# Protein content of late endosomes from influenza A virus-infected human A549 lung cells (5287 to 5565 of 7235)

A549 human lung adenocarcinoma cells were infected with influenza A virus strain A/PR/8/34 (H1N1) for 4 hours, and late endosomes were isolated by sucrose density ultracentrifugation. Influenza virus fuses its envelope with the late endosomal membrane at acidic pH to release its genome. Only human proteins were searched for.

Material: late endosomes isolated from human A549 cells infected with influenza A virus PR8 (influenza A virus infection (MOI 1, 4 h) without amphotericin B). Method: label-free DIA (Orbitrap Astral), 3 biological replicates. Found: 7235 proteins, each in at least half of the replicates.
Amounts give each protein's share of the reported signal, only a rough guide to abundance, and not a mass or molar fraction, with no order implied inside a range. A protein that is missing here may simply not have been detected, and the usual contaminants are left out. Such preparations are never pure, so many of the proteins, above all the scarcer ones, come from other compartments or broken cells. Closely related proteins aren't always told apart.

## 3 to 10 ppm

| Gene name | Accession | Protein name |
| --- | --- | --- |
| AACS | Q86V21 | Acetoacetyl-CoA synthetase |
| ABT1 | Q9ULW3 | Activator of basal transcription 1 |
| ACADL | P28330 | Long-chain specific acyl-CoA dehydrogenase, mitochondrial |
| ACON | O75944 | Aconitate hydratase, mitochondrial |
| ACOX3 | O15254 | Peroxisomal acyl-coenzyme A oxidase 3 |
| ADAM19 | Q9H013 | Disintegrin and metalloproteinase domain-containing protein 19 |
| ADGRA3 | Q8IWK6 | Adhesion G protein-coupled receptor A3 |
| AFF4 | Q9UHB7 | AF4/FMR2 family member 4 |
| AGT | P01019 | Angiotensinogen |
| AHCYL2 | Q96HN2 | Adenosylhomocysteinase 3 |
| AIDA | Q96BJ3 | Axin interactor, dorsalization-associated protein |
| AKT1 | P31749 | RAC-alpha serine/threonine-protein kinase |
| AMOTL2 | Q9Y2J4 | Angiomotin-like protein 2 |
| ANAPC1 | Q9H1A4 | Anaphase-promoting complex subunit 1 |
| ANK3 | Q12955 | Ankyrin-3 |
| ANKRD22 | Q5VYY1 | Ankyrin repeat domain-containing protein 22 |
| AP1S3 | Q96PC3 | AP-1 complex subunit sigma-3 |
| APC | P25054 | Adenomatous polyposis coli protein |
| APOOL | Q6UXV4 | MICOS complex subunit MIC27 |
| ARFGAP2 | Q8N6H7 | ADP-ribosylation factor GTPase-activating protein 2 |
| ARHGAP32 | A7KAX9 | Rho GTPase-activating protein 32 |
| ARL6IP4 | Q66PJ3 | ADP-ribosylation factor-like protein 6-interacting protein 4 |
| ARMH3 | Q5T2E6 | Armadillo-like helical domain-containing protein 3 |
| ARPP19 | P56211 | cAMP-regulated phosphoprotein 19 |
| ASIC1 | P78348 | Acid-sensing ion channel 1 |
| ATL1 | Q8WXF7 | Atlastin-1 |
| ATRX | P46100 | Transcriptional regulator ATRX |
| B4GALT6 | Q9UBX8 | Beta-1,4-galactosyltransferase 6 |
| BFAR | Q9NZS9 | Bifunctional apoptosis regulator |
| BLTP3A | Q6BDS2 | Bridge-like lipid transfer protein family member 3A |
| BMP1 | P13497 | Bone morphogenetic protein 1 |
| BOLA1 | Q9Y3E2 | BolA-like protein 1 |
| BRD3 | Q15059 | Bromodomain-containing protein 3 |
| C2CD6 | Q53TS8 | Cation channel sperm-associated targeting subunit tau |
| CASTOR2 | A6NHX0 | Cytosolic arginine sensor for mTORC1 subunit 2 |
| CCDC91 | Q7Z6B0 | Coiled-coil domain-containing protein 91 |
| CDH4 | P55283 | Cadherin-4 |
| CDH7 | Q9ULB5 | Cadherin-7 |
| CDK5RAP2 | Q96SN8 | CDK5 regulatory subunit-associated protein 2 |
| CELF1 | Q92879 | CUGBP Elav-like family member 1 |
| CFD | P00746 | Complement factor D |
| CHAF1B | Q13112 | Chromatin assembly factor 1 subunit B |
| CHD1 | O14646 | Chromodomain-helicase-DNA-binding protein 1 |
| CHKA | P35790 | Choline kinase alpha |
| CHST15 | Q7LFX5 | Carbohydrate sulfotransferase 15 |
| CNKSR2 | Q8WXI2 | Connector enhancer of kinase suppressor of ras 2 |
| CNOT7 | Q9UIV1 | CCR4-NOT transcription complex subunit 7 |
| COG6 | Q9Y2V7 | Conserved oligomeric Golgi complex subunit 6 |
| COL8A1 | P27658 | Collagen alpha-1(VIII) chain |
| COPS5 | Q92905 | COP9 signalosome complex subunit 5 |
| CRELD2 | Q6UXH1 | Protein disulfide isomerase CRELD2 |
| CRNKL1 | Q9BZJ0 | Crooked neck-like protein 1 |
| CROCC | Q5TZA2 | Rootletin |
| CROT | Q9UKG9 | Peroxisomal carnitine O-octanoyltransferase |
| CSPP1 | Q1MSJ5 | Centrosome and spindle pole-associated protein 1 |
| CTBP1 | Q13363 | C-terminal-binding protein 1 |
| CTCF | P49711 | Transcriptional repressor CTCF |
| CTNNBL1 | Q8WYA6 | Beta-catenin-like protein 1 |
| CYP4F12 | Q9HCS2 | Cytochrome P450 4F12 |
| DCP1A | Q9NPI6 | mRNA-decapping enzyme 1A |
| DCTD | P32321 | Deoxycytidylate deaminase |
| DDX41 | Q9UJV9 | Probable ATP-dependent RNA helicase DDX41 |
| DLGAP5 | Q15398 | Disks large-associated protein 5 |
| DPCD | Q9BVM2 | Protein DPCD |
| DPH1 | Q9BZG8 | 2-(3-amino-3-carboxypropyl)histidine synthase subunit 1 |
| DTX3L | Q8TDB6 | E3 ubiquitin-protein ligase DTX3L |
| DUSP22 | Q9NRW4 | Dual specificity protein phosphatase 22 |
| EBI3 | Q14213 | Interleukin-27 subunit beta |
| EIF2B1 | Q14232 | Translation initiation factor eIF2B subunit alpha |
| EIF2B5 | Q13144 | Translation initiation factor eIF2B subunit epsilon |
| ENTR1 | Q96C92 | Endosome-associated-trafficking regulator 1 |
| EP400 | Q96L91 | E1A-binding protein p400 |
| EXOSC3 | Q9NQT5 | Exosome complex component RRP40 |
| F8A1 | P23610 | 40-kDa huntingtin-associated protein |
| FADS3 | Q9Y5Q0 | Fatty acid desaturase 3 |
| FAT4 | Q6V0I7 | Protocadherin Fat 4 |
| FZD7 | O75084 | Frizzled-7 |
| GALNT16 | Q8N428 | Polypeptide N-acetylgalactosaminyltransferase 16 |
| GALNT6 | Q8NCL4 | Polypeptide N-acetylgalactosaminyltransferase 6 |
| GAN | Q9H2C0 | Gigaxonin |
| GARRE1 | O15063 | Granule associated Rac and RHOG effector protein 1 |
| GATD1 | Q8NB37 | Glutamine amidotransferase-like class 1 domain-containing protein 1 |
| GGA3 | Q9NZ52 | ADP-ribosylation factor-binding protein GGA3 |
| GGT7 | Q9UJ14 | Glutathione hydrolase 7 |
| GID4 | Q8IVV7 | Glucose-induced degradation protein 4 homolog |
| GNPAT | O15228 | Dihydroxyacetone phosphate acyltransferase |
| GPCPD1 | Q9NPB8 | Glycerophosphocholine phosphodiesterase GPCPD1 |
| GPX1 | P07203 | Glutathione peroxidase 1 |
| GRK2 | P25098 | Beta-adrenergic receptor kinase 1 |
| GSK3B | P49841 | Glycogen synthase kinase-3 beta |
| HMMR | O75330 | Hyaluronan mediated motility receptor |
| HPF1 | Q9NWY4 | Histone PARylation factor 1 |
| HTATSF1 | O43719 | 17S U2 SnRNP complex component HTATSF1 |
| IGDCC4 | Q8TDY8 | Immunoglobulin superfamily DCC subclass member 4 |
| IL27RA | Q6UWB1 | Interleukin-27 receptor subunit alpha |
| INTS13 | Q9NVM9 | Integrator complex subunit 13 |
| IPP | Q9Y573 | Actin-binding protein IPP |
| IRS1 | P35568 | Insulin receptor substrate 1 |
| ITGB3 | P05106 | Integrin beta-3 |
| ITPR1 | Q14643 | Inositol 1,4,5-trisphosphate-gated calcium channel ITPR1 |
| KCTD3 | Q9Y597 | BTB/POZ domain-containing protein KCTD3 |
| KDELR1 | P24390 | ER lumen protein-retaining receptor 1 |
| KIAA0319 | Q5VV43 | Dyslexia-associated protein KIAA0319 |
| KIF2C | Q99661 | Kinesin-like protein KIF2C |
| KIFC3 | Q9BVG8 | Kinesin-like protein KIFC3 |
| KLHDC4 | Q8TBB5 | Kelch domain-containing protein 4 |
| KLHL12 | Q53G59 | Kelch-like protein 12 |
| KLHL22 | Q53GT1 | Kelch-like protein 22 |
| KPTN | Q9Y664 | KICSTOR complex protein kaptin |
| LANCL2 | Q9NS86 | LanC-like protein 2 |
| LEMD3 | Q9Y2U8 | Inner nuclear membrane protein Man1 |
| LIX1L | Q8IVB5 | LIX1-like protein |
| LMBR1 | Q8WVP7 | Limb region 1 protein homolog |
| LRG1 | P02750 | Leucine-rich alpha-2-glycoprotein |
| LRP11 | Q86VZ4 | Low-density lipoprotein receptor-related protein 11 |
| LSM1 | O15116 | U6 snRNA-associated Sm-like protein LSm1 |
| LSM14A | Q8ND56 | Protein LSM14 homolog A |
| MAIP1 | Q8WWC4 | m-AAA protease-interacting protein 1, mitochondrial |
| MAP2K3 | P46734 | Dual specificity mitogen-activated protein kinase kinase 3 |
| MAP3K20 | Q9NYL2 | Mitogen-activated protein kinase kinase kinase 20 |
| MAP4K3 | Q8IVH8 | Mitogen-activated protein kinase kinase kinase kinase 3 |
| MCMBP | Q9BTE3 | Mini-chromosome maintenance complex-binding protein |
| MED16 | Q9Y2X0 | Mediator of RNA polymerase II transcription subunit 16 |
| MEN1 | O00255 | Menin |
| METTL16 | Q86W50 | RNA N(6)-adenosine-methyltransferase METTL16 |
| MFAP3 | P55082 | Microfibril-associated glycoprotein 3 |
| MFN2 | O95140 | Mitofusin-2 |
| MMUT | P22033 | Methylmalonyl-CoA mutase, mitochondrial |
| MPP7 | Q5T2T1 | MAGUK p55 subfamily member 7 |
| MRPL16 | Q9NX20 | Large ribosomal subunit protein uL16m |
| MRPS21 | P82921 | Small ribosomal subunit protein bS21m |
| MRPS31 | Q92665 | Small ribosomal subunit protein mS31 |
| MRPS34 | P82930 | Small ribosomal subunit protein mS34 |
| MRTO4 | Q9UKD2 | mRNA turnover protein 4 homolog |
| MTA1 | Q13330 | Metastasis-associated protein MTA1 |
| MTAP | Q13126 | S-methyl-5'-thioadenosine phosphorylase |
| MTM1 | Q13496 | Myotubularin |
| MTR | Q99707 | Methionine synthase |
| MTX3 | Q5HYI7 | Metaxin-3 |
| MYH13 | Q9UKX3 | Myosin-13 |
| MYH14 | Q7Z406 | Myosin-14 |
| MYL2 | P10916 | Myosin regulatory light chain 2, ventricular/cardiac muscle isoform |
| NAA16 | Q6N069 | N-alpha-acetyltransferase 16, NatA auxiliary subunit |
| NAA20 | P61599 | N-alpha-acetyltransferase 20 |
| NADK2 | Q4G0N4 | NAD kinase 2, mitochondrial |
| NAV1 | Q8NEY1 | Neuron navigator 1 |
| NCALD | P61601 | Neurocalcin-delta |
| NDUFA7 | O95182 | NADH dehydrogenase [ubiquinone] 1 alpha subcomplex subunit 7 |
| NELFE | P18615 | Negative elongation factor E |
| NETO2 | Q8NC67 | Neuropilin and tolloid-like protein 2 |
| NGDN | Q8NEJ9 | Neuroguidin |
| NIPAL4 | Q0D2K0 | Magnesium transporter NIPA4 |
| NIPSNAP3A | Q9UFN0 | Protein NipSnap homolog 3A |
| NME4 | O00746 | Nucleoside diphosphate kinase, mitochondrial |
| NMRAL1 | Q9HBL8 | NmrA-like family domain-containing protein 1 |
| NOC3L | Q8WTT2 | Nucleolar complex protein 3 homolog |
| NOL6 | Q9H6R4 | Nucleolar protein 6 |
| NOP53 | Q9NZM5 | Ribosome biogenesis protein NOP53 |
| NRBP2 | Q9NSY0 | Nuclear receptor-binding protein 2 |
| NSMCE3 | Q96MG7 | Non-structural maintenance of chromosomes element 3 homolog |
| NSUN5 | Q96P11 | 28S rRNA (cytosine-C(5))-methyltransferase |
| NUSAP1 | Q9BXS6 | Nucleolar and spindle-associated protein 1 |
| OCC1 | Q8TAD7 | Overexpressed in colon carcinoma 1 protein |
| ORC1 | Q13415 | Origin recognition complex subunit 1 |
| PANK2 | Q9BZ23 | Pantothenate kinase 2, mitochondrial |
| PCDH1 | Q08174 | Protocadherin-1 |
| PCF11 | O94913 | Pre-mRNA cleavage complex 2 protein Pcf11 |
| PCYT2 | Q99447 | Ethanolamine-phosphate cytidylyltransferase |
| PDE10A | Q9Y233 | cAMP and cAMP-inhibited cGMP 3',5'-cyclic phosphodiesterase 10A |
| PDE8B | O95263 | High affinity cAMP-specific and IBMX-insensitive 3',5'-cyclic phosphodiesterase 8B |
| PEX13 | Q92968 | Peroxisomal membrane protein PEX13 |
| PHYH | O14832 | Phytanoyl-CoA dioxygenase, peroxisomal |
| PIP4K2A | P48426 | Phosphatidylinositol 5-phosphate 4-kinase type-2 alpha |
| PLAAT3 | P53816 | Phospholipase A and acyltransferase 3 |
| PLEKHF1 | Q96S99 | Pleckstrin homology domain-containing family F member 1 |
| PLPP1 | O14494 | Phospholipid phosphatase 1 |
| PMVK | Q15126 | Phosphomevalonate kinase |
| POLD2 | P49005 | DNA polymerase delta subunit 2 |
| POLE | Q07864 | DNA polymerase epsilon catalytic subunit A |
| POLR2J/POLR2J2/POLR2J3 | P52435 | DNA-directed RNA polymerase II subunit RPB11-a |
| PPEF1 | O14829 | Serine/threonine-protein phosphatase with EF-hands 1 |
| PPHLN1 | Q8NEY8 | Periphilin-1 |
| PPIP5K2 | O43314 | Inositol hexakisphosphate and diphosphoinositol-pentakisphosphate kinase 2 |
| PRUNE1 | Q86TP1 | Exopolyphosphatase PRUNE1 |
| PUM1 | Q14671 | Pumilio homolog 1 |
| PWP1 | Q13610 | Periodic tryptophan protein 1 homolog |
| Q59GX9 | Q59GX9 | Large ribosomal subunit protein uL18 |
| Q6ZN96 | Q6ZN96 | cDNA FLJ16308 fis, clone PUAEN2006335 |
| RABAC1 | Q9UI14 | Prenylated Rab acceptor protein 1 |
| RAPH1 | Q70E73 | Ras-associated and pleckstrin homology domains-containing protein 1 |
| RBM12B | Q8IXT5 | RNA-binding protein 12B |
| RBM3 | P98179 | RNA-binding protein 3 |
| RBM34 | P42696 | RNA-binding protein 34 |
| RFWD3 | Q6PCD5 | E3 ubiquitin-protein ligase RFWD3 |
| RGS17 | Q9UGC6 | Regulator of G-protein signaling 17 |
| RHOV | Q96L33 | Rho-related GTP-binding protein RhoV |
| RNF135 | Q8IUD6 | E3 ubiquitin-protein ligase RNF135 |
| RPAP1 | Q9BWH6 | RNA polymerase II-associated protein 1 |
| RPS4Y1 | P22090 | Small ribosomal subunit protein eS4, Y isoform 1 |
| SEC13 | P55735 | Protein SEC13 homolog |
| SEC14L1 | Q92503 | SEC14-like protein 1 |
| SELENON | Q9NZV5 | Selenoprotein N |
| SELENOS | Q9BQE4 | Selenoprotein S |
| SEMA6B | Q9H3T3 | Semaphorin-6B |
| SERPINB13 | Q9UIV8 | Serpin B13 |
| SETD1A | O15047 | Histone-lysine N-methyltransferase SETD1A |
| SFRP1 | Q8N474 | Secreted frizzled-related protein 1 |
| SHCBP1 | Q8NEM2 | SHC SH2 domain-binding protein 1 |
| SHPK | Q9UHJ6 | Sedoheptulokinase |
| SHROOM3 | Q8TF72 | Protein Shroom3 |
| SLC25A17 | O43808 | Peroxisomal membrane protein PMP34 |
| SLC25A36 | Q96CQ1 | Solute carrier family 25 member 36 |
| SLC35A4 | L0R6Q1 | SLC35A4 upstream open reading frame protein |
| SLC4A1 | P02730 | Band 3 anion transport protein |
| SLC4A1AP | Q9BWU0 | Kanadaptin |
| SMC6 | Q96SB8 | Structural maintenance of chromosomes protein 6 |
| SMIM29 | Q86T20 | Small integral membrane protein 29 |
| SMYD3 | Q9H7B4 | Histone-lysine N-methyltransferase SMYD3 |
| SNTB1 | Q13884 | Beta-1-syntrophin |
| SPAG7 | O75391 | Sperm-associated antigen 7 |
| SPRY1 | O43609 | Protein sprouty homolog 1 |
| SPRY3 | O43610 | Protein sprouty homolog 3 |
| SRBD1 | Q8N5C6 | S1 RNA-binding domain-containing protein 1 |
| SRCIN1 | Q9C0H9 | SRC kinase signaling inhibitor 1 |
| SRFBP1 | Q8NEF9 | Serum response factor-binding protein 1 |
| SRSF11 | Q05519 | Serine/arginine-rich splicing factor 11 |
| STIM2 | Q9P246 | Stromal interaction molecule 2 |
| STK39 | Q9UEW8 | STE20/SPS1-related proline-alanine-rich protein kinase |
| STRADB | Q9C0K7 | STE20-related kinase adapter protein beta |
| STRIP1 | Q5VSL9 | Striatin-interacting protein 1 |
| SYT11 | Q9BT88 | Synaptotagmin-11 |
| SYT17 | Q9BSW7 | Synaptotagmin-17 |
| TBC1D25 | Q3MII6 | TBC1 domain family member 25 |
| TBC1D30 | Q9Y2I9 | TBC1 domain family member 30 |
| TBRG4 | Q969Z0 | FAST kinase domain-containing protein 4 |
| TFB1M | Q8WVM0 | Dimethyladenosine transferase 1, mitochondrial |
| THBS4 | P35443 | Thrombospondin-4 |
| THOC6 | Q86W42 | THO complex subunit 6 |
| THSD1 | Q9NS62 | Thrombospondin type-1 domain-containing protein 1 |
| THUMPD1 | Q9NXG2 | THUMP domain-containing protein 1 |
| TMC5 | Q6UXY8 | Transmembrane channel-like protein 5 |
| TMEM131 | Q92545 | Transmembrane protein 131 |
| TMEM161A | Q9NX61 | Transmembrane protein 161A |
| TMEM161B | Q8NDZ6 | Transmembrane protein 161B |
| TMEM18 | Q96B42 | Transmembrane protein 18 |
| TMEM53 | Q6P2H8 | Transmembrane protein 53 |
| TMOD4 | Q9NZQ9 | Tropomodulin-4 |
| TNRC6A | Q8NDV7 | Trinucleotide repeat-containing gene 6A protein |
| TOR2A | Q5JU69 | Torsin-2A |
| TOX4 | O94842 | TOX high mobility group box family member 4 |
| TRA2A | Q13595 | Transformer-2 protein homolog alpha |
| TRAPPC14 | Q8WVR3 | Trafficking protein particle complex subunit 14 |
| TREX1 | Q9NSU2 | Three-prime repair exonuclease 1 |
| TRIM11 | Q96F44 | E3 ubiquitin-protein ligase TRIM11 |
| TRIM44 | Q96DX7 | Tripartite motif-containing protein 44 |
| TRIM72 | Q6ZMU5 | Tripartite motif-containing protein 72 |
| TRIP6 | Q15654 | Thyroid receptor-interacting protein 6 |
| TTC4 | O95801 | Tetratricopeptide repeat protein 4 |
| TXLNG | Q9NUQ3 | Gamma-taxilin |
| UBAP2 | Q5T6F2 | Ubiquitin-associated protein 2 |
| UBE2J2 | Q8N2K1 | Ubiquitin-conjugating enzyme E2 J2 |
| USP54 | Q70EL1 | Ubiquitin carboxyl-terminal hydrolase 54 |
| VPS53 | Q5VIR6 | Vacuolar protein sorting-associated protein 53 homolog |
| VWA8 | A3KMH1 | von Willebrand factor A domain-containing protein 8 |
| WASF1 | Q92558 | Actin-binding protein WASF1 |
| WASHC2A | Q641Q2 | WASH complex subunit 2A |
| WDR24 | Q96S15 | GATOR2 complex protein WDR24 |
| WDR45B | Q5MNZ6 | WD repeat domain phosphoinositide-interacting protein 3 |
| WDR59 | Q6PJI9 | GATOR2 complex protein WDR59 |
| WDR62 | O43379 | WD repeat-containing protein 62 |
| WIPF1 | O43516 | WAS/WASL-interacting protein family member 1 |
| WUGSC:H_RG054D04.1 | O95036 | Large ribosomal subunit protein uL30 |
| WWC1 | Q8IX03 | Protein KIBRA |
| XPO4 | Q9C0E2 | Exportin-4 |
| YTHDC1 | Q96MU7 | YTH domain-containing protein 1 |
| ZBTB8OS | Q8IWT0 | Protein archease |
| ZMYM4 | Q5VZL5 | Zinc finger MYM-type protein 4 |
| ZNF598 | Q86UK7 | E3 ubiquitin-protein ligase ZNF598 |
| ZPR1 | O75312 | Zinc finger protein ZPR1 |